== Gallus gallus Uncharacterized protein (ZW10) ==

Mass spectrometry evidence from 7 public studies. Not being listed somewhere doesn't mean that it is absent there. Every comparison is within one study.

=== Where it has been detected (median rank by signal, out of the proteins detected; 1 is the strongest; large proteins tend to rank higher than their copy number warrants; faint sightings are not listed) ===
DT40 cells; #870 of 5100 (2 studies, 860 to 870)
liver; #2200 of 5300 (1 study)
chondrogenic micromass culture; #2300 of 5900 (1 study)
midbrain; #3000 of 5800 (1 study)
brain; #3400 of 6300 (1 study)
bursa of Fabricius (Gallus gallus with Reticuloendotheliosis virus); #3900 of 5600 (1 study)

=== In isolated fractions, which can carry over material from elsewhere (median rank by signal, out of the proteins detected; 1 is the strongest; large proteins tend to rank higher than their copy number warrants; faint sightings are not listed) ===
DT40 cells, chromatin; #1700 of 5700 (1 study)

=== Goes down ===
day 15 vs day 1 of chondrogenic culture — chondrogenic micromass cultures from chicken embryonic limb bud chondroprogenitor cells — 1.6× (n=3)
day 6 vs day 1 of chondrogenic culture — chondrogenic micromass cultures from chicken embryonic limb bud chondroprogenitor cells — 1.7× (n=3)